## TCDM_14526 (Phosphoglycerate kinase) in Trypanosoma cruzi

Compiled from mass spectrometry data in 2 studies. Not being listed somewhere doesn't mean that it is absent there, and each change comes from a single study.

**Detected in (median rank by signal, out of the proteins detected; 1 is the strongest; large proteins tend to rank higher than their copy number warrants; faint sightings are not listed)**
• cultured cells: no. 610 of 3400 (2 studies, 61 to 1200)
• cultured cells (Trypanosoma cruzi with Rattus norvegicus): no. 740 of 3100 (1 study)

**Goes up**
• amastigotes vs epimastigotes — Trypanosoma cruzi Sylvio X10 amastigotes purified from infected H9-C2 cardiomyocyte cultures vs Trypanosoma cruzi Sylvio X10 epimastigotes from axenic culture — 1.7x (n=4)
• cell-derived trypomastigotes vs epimastigotes — Trypanosoma cruzi Sylvio X10 cell culture-derived trypomastigotes from infected H9-C2 cardiomyocyte cultures vs Trypanosoma cruzi Sylvio X10 epimastigotes from axenic culture — 2.2x (n=4)